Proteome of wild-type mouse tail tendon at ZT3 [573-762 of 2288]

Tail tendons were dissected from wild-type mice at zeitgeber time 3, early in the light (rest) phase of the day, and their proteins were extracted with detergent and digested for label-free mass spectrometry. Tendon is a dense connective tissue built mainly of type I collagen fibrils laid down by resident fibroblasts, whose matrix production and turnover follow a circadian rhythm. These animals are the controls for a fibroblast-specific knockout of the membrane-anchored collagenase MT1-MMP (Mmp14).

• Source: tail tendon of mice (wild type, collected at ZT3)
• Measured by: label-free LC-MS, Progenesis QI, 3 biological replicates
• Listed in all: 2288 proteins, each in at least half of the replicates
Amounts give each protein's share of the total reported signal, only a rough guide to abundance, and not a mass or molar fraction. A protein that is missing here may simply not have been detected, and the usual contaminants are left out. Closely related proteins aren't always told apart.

• Tufm Elongation factor Tu, mitochondrial: 78 ppm
• Q62085 Polymerase beta: 78 ppm
• Samhd1 Deoxynucleoside triphosphate triphosphohydrolase SAMHD1: 78 ppm
• Pcbp1 Poly(rC)-binding protein 1: 77 ppm
• Txndc5 Thioredoxin domain-containing protein 5: 77 ppm
• Thy1 Thy-1 membrane glycoprotein: 77 ppm
• Paics Bifunctional phosphoribosylaminoimidazole carboxylase/phosphoribosylaminoimidazole succinocarboxamide synthetase: 76 ppm
• Gpi Glucose-6-phosphate isomerase: 76 ppm
• Iqgap2 Ras GTPase-activating-like protein IQGAP2: 76 ppm
• Gm6576 Protein Gm6576: 76 ppm
• Dock7 Dedicator of cytokinesis protein 7: 75 ppm
• Atp6v1a V-type proton ATPase catalytic subunit A: 75 ppm
• Antxr1 Anthrax toxin receptor 1: 75 ppm
• Pygm Glycogen phosphorylase, muscle form: 75 ppm
• Vav1 Proto-oncogene vav: 74 ppm
• Cap1 Adenylyl cyclase-associated protein 1: 74 ppm
• Tm9sf4 Transmembrane 9 superfamily member 4: 74 ppm
• Mug-ps1 Murinoglobulin: 73 ppm
• Ppp1r21 Protein phosphatase 1 regulatory subunit 21: 73 ppm
• Cct6b T-complex protein 1 subunit zeta-2: 73 ppm
• Psmb2 Proteasome subunit beta type-2: 73 ppm
• Hnrnpc Heterogeneous nuclear ribonucleoproteins C1/C2: 72 ppm
• Rpl6 60S ribosomal protein L6: 72 ppm
• Eif4a1 Putative uncharacterized protein: 72 ppm
• Uggt1 UDP-glucose:glycoprotein glucosyltransferase 1: 72 ppm
• Atp2b1 Plasma membrane calcium-transporting ATPase 1: 72 ppm
• C8b Complement component C8 beta chain: 72 ppm
• Cav1 Caveolin-1: 72 ppm
• Coro1b Coronin-1B: 71 ppm
• Csnk2a2 Putative uncharacterized protein: 71 ppm
• Ak1 Adenylate kinase isoenzyme 1: 71 ppm
• Aoc3 Amine oxidase [copper-containing] 3: 71 ppm
• Mtdh Protein LYRIC: 70 ppm
• Mylpf Myosin regulatory light chain 2, skeletal muscle isoform: 70 ppm
• Gna13 Guanine nucleotide-binding protein subunit alpha-13: 70 ppm
• Svil Supervillin: 70 ppm
• Mmut Methylmalonyl-CoA mutase, mitochondrial: 70 ppm
• Ndufs1 NADH-ubiquinone oxidoreductase 75 kDa subunit, mitochondrial: 70 ppm
• Cct8 T-complex protein 1 subunit theta: 69 ppm
• Prdx6b Peroxiredoxin-6: 69 ppm
• Mvp Major vault protein: 69 ppm
• Smad2 Mothers against decapentaplegic homolog 2: 68 ppm
• Mtarc2 Mitochondrial amidoxime reducing component 2: 68 ppm
• Psmd11 Putative uncharacterized protein: 67 ppm
• Q8BNX5 Uncharacterized protein: 67 ppm
• Lamb1 Laminin subunit beta-1: 67 ppm
• Emid1 EMI domain-containing protein 1: 67 ppm
• Rtn4 Reticulon-4: 67 ppm
• Rpl6l 60S ribosomal protein L6: 67 ppm
• Fkbp1a Peptidyl-prolyl cis-trans isomerase FKBP1A: 67 ppm
• Dbi Acyl-CoA-binding protein: 66 ppm
• C8a Complement component C8 alpha chain: 66 ppm
• Chd3 Protein Chd3: 66 ppm
• Rps25 Small ribosomal subunit protein eS25: 66 ppm
• Rac1 Ras-related C3 botulinum toxin substrate 1: 66 ppm
• Hsp90aa1 Heat shock protein HSP 90-alpha: 65 ppm
• Nln Putative uncharacterized protein: 65 ppm
• Fhl1 Four and a half LIM domains protein 1: 65 ppm
• Rpl14 Putative uncharacterized protein: 65 ppm
• Cd34 Hematopoietic progenitor cell antigen CD34: 65 ppm
• Piezo1 Piezo-type mechanosensitive ion channel component 1: 64 ppm
• Fgg Fibrinogen gamma chain: 64 ppm
• Snd1 Staphylococcal nuclease domain-containing protein 1: 64 ppm
• Atad3 ATPase family AAA domain-containing protein 3: 64 ppm
• Chd5 Chromodomain-helicase-DNA-binding protein 5: 64 ppm
• Pygb Glycogen phosphorylase, brain form: 63 ppm
• Cnpy4 Protein canopy homolog 4: 63 ppm
• Pitrm1 Presequence protease, mitochondrial: 63 ppm
• Tardbp TAR DNA-binding protein 43: 63 ppm
• Ogdhl Ogdhl protein: 62 ppm
• Serpinb6a Serpin B6: 62 ppm
• Atp2a3 Sarcoplasmic/endoplasmic reticulum calcium ATPase 3: 62 ppm
• Rpl13 Large ribosomal subunit protein eL13: 62 ppm
• Zfp512 Zinc finger protein 512: 62 ppm
• Ktn1 Kinectin: 62 ppm
• Pcmt1 Protein-L-isoaspartate O-methyltransferase: 62 ppm
• Fam53a MKIAA4017 protein: 62 ppm
• Tmpo Lamina-associated polypeptide 2, isoforms beta/delta/epsilon/gamma: 62 ppm
• Erp44 Endoplasmic reticulum resident protein 44: 62 ppm
• Slc25a31 ADP/ATP translocase 4: 62 ppm
• Itgb4 Integrin beta-4: 61 ppm
• Sh3pxd2a SH3 and PX domain-containing protein 2A: 61 ppm
• Bdh1 D-beta-hydroxybutyrate dehydrogenase, mitochondrial: 60 ppm
• Clu Clusterin: 60 ppm
• Dnajb1 DnaJ homolog subfamily B member 1: 60 ppm
• Magt1 Dolichyl-diphosphooligosaccharide--protein glycosyltransferase subunit MAGT1: 60 ppm
• Matn1 Matrilin-1: 60 ppm
• Trmo tRNA (adenine(37)-N6)-methyltransferase: 60 ppm
• Aldh9a1 Putative uncharacterized protein: 60 ppm
• Fbln5 Fibulin-5: 60 ppm
• Rps4l 40S ribosomal protein S4: 60 ppm
• Selenbp2 Selenium-binding protein 2: 60 ppm
• Fetub Fetuin-B: 60 ppm
• Canx Putative uncharacterized protein: 60 ppm
• Ctnnb1 Catenin beta-1: 59 ppm
• Itih2 Inter-alpha-trypsin inhibitor heavy chain H2: 59 ppm
• Apoe Apolipoprotein E: 59 ppm
• Coro1a Coronin-1A: 59 ppm
• Rpl8 Putative uncharacterized protein: 59 ppm
• Lypla2 Acyl-protein thioesterase 2: 59 ppm
• Olfr701 Olfactory receptor 701: 59 ppm
• Cisd2 CDGSH iron-sulfur domain-containing protein 2: 59 ppm
• Sord Sorbitol dehydrogenase: 59 ppm
• Dag1 Dystroglycan 1: 59 ppm
• Tubal3 Tubulin alpha chain-like 3: 59 ppm
• Atxn10 Putative uncharacterized protein: 58 ppm
• Bub3 Mitotic checkpoint protein BUB3: 58 ppm
• Rbm25 RNA-binding protein 25: 58 ppm
• Vit Vitrin: 57 ppm
• Gm15013 40S ribosomal protein S4: 57 ppm
• Ptbp1 Putative uncharacterized protein: 57 ppm
• Prep Prolyl endopeptidase: 57 ppm
• Septin11 Septin-11: 57 ppm
• Adk Adenosine kinase: 57 ppm
• Myl6 Myosin light polypeptide 6: 57 ppm
• Gstm1 Glutathione S-transferase Mu 1: 57 ppm
• Pgm2 Phosphopentomutase: 56 ppm
• Gm7298 Predicted gene 7298: 56 ppm
• Rplp0 Large ribosomal subunit protein uL10: 56 ppm
• Ehd3 EH domain-containing protein 3: 56 ppm
• Macroh2a2 Core histone macro-H2A.2: 56 ppm
• Hspb1 Heat shock protein beta-1: 56 ppm
• Rpl22 60S ribosomal protein L22: 56 ppm
• Col5a2 Collagen alpha-2(V) chain: 56 ppm
• Arid1a AT-rich interactive domain-containing protein 1A: 56 ppm
• Gpi1 Glucose-6-phosphate isomerase: 56 ppm
• Fabp4 Fatty acid-binding protein, adipocyte: 55 ppm
• Lmnb2 Lamin-B2: 55 ppm
• Cp Ceruloplasmin: 55 ppm
• Sec23a Putative uncharacterized protein: 55 ppm
• Spef2 Sperm flagellar protein 2: 55 ppm
• Kif5a Kinesin heavy chain isoform 5A: 54 ppm
• Prkacb cAMP-dependent protein kinase catalytic subunit beta: 54 ppm
• Ywhah Putative uncharacterized protein: 54 ppm
• Serpina3f Putative uncharacterized protein: 54 ppm
• Wdr1 WD repeat-containing protein 1: 54 ppm
• Ndufa8 NADH dehydrogenase [ubiquinone] 1 alpha subcomplex subunit 8: 54 ppm
• Ddx17 Probable ATP-dependent RNA helicase DDX17: 53 ppm
• Fkbp9 Peptidyl-prolyl cis-trans isomerase FKBP9: 53 ppm
• Pdha1 Pyruvate dehydrogenase E1 component subunit alpha, somatic form, mitochondrial: 53 ppm
• Gm21732 Protein Gm21732: 53 ppm
• Kras Kras protein: 53 ppm
• Sumo3 Small ubiquitin-related modifier: 53 ppm
• Thbs3 Thrombospondin-3: 53 ppm
• Hkdc1 Hexokinase HKDC1: 53 ppm
• Tns1 Protein Tns1: 53 ppm
• Rps13 40S ribosomal protein S13: 52 ppm
• Blvra Biliverdin reductase A: 52 ppm
• Ap1b1 AP-1 complex subunit beta-1: 52 ppm
• Pls1 Plastin-1: 52 ppm
• Lrpprc Leucine-rich PPR motif-containing protein, mitochondrial: 52 ppm
• Atp1a4 Sodium/potassium-transporting ATPase subunit alpha-4: 52 ppm
• Ide Insulin-degrading enzyme: 51 ppm
• Kctd12 BTB/POZ domain-containing protein KCTD12: 51 ppm
• Septin9 Septin-9: 51 ppm
• Ncaph MKIAA0074 protein: 51 ppm
• Fech Ferrochelatase, mitochondrial: 50 ppm
• Lmnb1 Lamin-B1: 50 ppm
• Pygl Glycogen phosphorylase, liver form: 50 ppm
• Smc1b Structural maintenance of chromosomes protein: 50 ppm
• Glg1 Golgi apparatus protein 1: 50 ppm
• Capza2 F-actin-capping protein subunit alpha-2: 50 ppm
• Kxd1 KxDL motif-containing protein 1: 50 ppm
• Cnp 2',3'-cyclic-nucleotide 3'-phosphodiesterase: 50 ppm
• Cfhr2 BC026782 protein: 50 ppm
• Ywhag 14-3-3 protein gamma: 50 ppm
• Ddx39 RNA helicase: 50 ppm
• Atox1 Copper transport protein ATOX1: 49 ppm
• Ddx5 DEAD (Asp-Glu-Ala-Asp) box polypeptide 5: 49 ppm
• Mrc2 C-type mannose receptor 2: 49 ppm
• Hnrnpu Heterogeneous nuclear ribonucleoprotein U: 49 ppm
• Sept2 Septin-2: 49 ppm
• Gpx1 Glutathione peroxidase 1: 49 ppm
• Dctn2 Dynactin subunit 2: 49 ppm
• Lox Putative uncharacterized protein: 48 ppm
• Rpl27a Large ribosomal subunit protein uL15: 48 ppm
• Rnh1 Ribonuclease inhibitor: 48 ppm
• Lman1 Protein ERGIC-53: 48 ppm
• Sec24d Protein Sec24d: 48 ppm
• Pafah1b1 Platelet-activating factor acetylhydrolase IB subunit alpha: 48 ppm
• Dmd Dystrophin: 48 ppm
• Igfbp4 Insulin-like growth factor-binding protein 4: 48 ppm
• Ugp2 UTP--glucose-1-phosphate uridylyltransferase: 47 ppm
• Mdh1 Malate dehydrogenase, cytoplasmic: 47 ppm
• Rab1a RAB1, member RAS oncogene family, isoform CRA_a: 47 ppm
• Nexn Nexilin: 47 ppm
• Hnrnpm Heterogeneous nuclear ribonucleoprotein M: 47 ppm
• Prdx3 Thioredoxin-dependent peroxide reductase, mitochondrial: 47 ppm
• H1-6 Histone H1t: 47 ppm
• Tpt1 Translationally-controlled tumor protein: 47 ppm